**Sus scrofa PAK2 – Non-specific serine/threonine protein kinase**

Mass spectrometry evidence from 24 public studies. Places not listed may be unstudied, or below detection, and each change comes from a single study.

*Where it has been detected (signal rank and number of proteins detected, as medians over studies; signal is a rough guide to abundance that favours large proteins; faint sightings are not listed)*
• artery; #230 of 2100 (1 study)
• airway leukocytes; #300 of 2400 (1 study)
• cerebral cortex; #410 of 4600 (1 study)
• anterior pituitary cells; #510 of 6400 (1 study)
• IPEC-J2 cells; #340 of 2000 (1 study)
• pancreatic ductal organoids; #690 of 8300 (1 study)
• caudate nucleus; #560 of 5100 (1 study)
• peripheral blood mononuclear cells; #440 of 2800 (1 study)
• IPEC-J2 cells (Sus scrofa with Salmonella enterica); #380 of 2100 (1 study)
• jejunum; #550 of 3500 (1 study)
• ileum; #550 of 3300 (1 study)
• endometrium; #720 of 5100 (1 study)
• pituitary gland; #870 of 6400 (1 study)
• lung lower lobe; #660 of 3200 (1 study)
• left ventricle; #830 of 5000 (1 study)
• distal colon; #670 of 3200 (1 study)
• duodenum; #710 of 3500 (1 study)
• lung upper lobe; #650 of 2900 (1 study)
• lung; #800 of 4200 (2 studies, 550 to 1100)
• lung; #870 of 4600 (1 study)
• left atrium; #940 of 5200 (1 study)
• stomach pylorus; #730 of 3000 (1 study)
• right atrium; #950 of 5200 (1 study)
• heart; #660 of 2400 (1 study)
• right ventricle; #970 of 5000 (1 study)
• pancreas; #1300 of 6500 (2 studies, 990 to 1500)
• longissimus dorsi muscle; #1200 of 5100 (1 study)
• cecum; #1000 of 3500 (1 study)
• kidney; #1000 of 3300 (1 study)
• cerebrospinal fluid; #480 of 740 (1 study)
• liver; #1400 of 5600 (1 study)
• granulosa cells; #1400 of 4300 (1 study)
• stomach fundus; #1100 of 2400 (1 study)
• skeletal muscle; #1300 of 3000 (1 study)
• jejunum (Sus scrofa domesticus with Porcine epidemic diarrhea virus); #850 of 1300 (1 study)
• jejunum; #900 of 1300 (1 study)
• heart left ventricle; #1500 of 3500 (1 study)

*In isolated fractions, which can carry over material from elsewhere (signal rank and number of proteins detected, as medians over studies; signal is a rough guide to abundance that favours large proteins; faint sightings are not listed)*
• artery, decellularized extracellular matrix; #430 of 2400 (1 study)